## 2-nitropropane dioxygenase NPD (ZMO1652) in Zymomonas mobilis

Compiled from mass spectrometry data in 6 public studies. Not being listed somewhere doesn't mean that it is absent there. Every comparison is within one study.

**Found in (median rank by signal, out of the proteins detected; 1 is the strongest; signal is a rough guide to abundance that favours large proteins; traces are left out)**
cultured cells | no. 290 of 1500 (6 studies, 180 to 340)

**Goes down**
cellobiose-adapted growth vs glucose growth — cell pellets of Zymomonas mobilis ZM4 expressing Caulobacter crescentus glycosyl hydrolase GH3 — 3.8x (n=3)
cellobiose-adapted growth vs glucose growth — extracellular fraction (culture supernatant) of Zymomonas mobilis ZM4 expressing Caulobacter crescentus glycosyl hydrolase GH3 — 2.2x (n=3)
0.15 M isobutanol vs untreated minimal medium — Zymomonas mobilis ZM4 cultures grown anaerobically — 1.8x (n=4)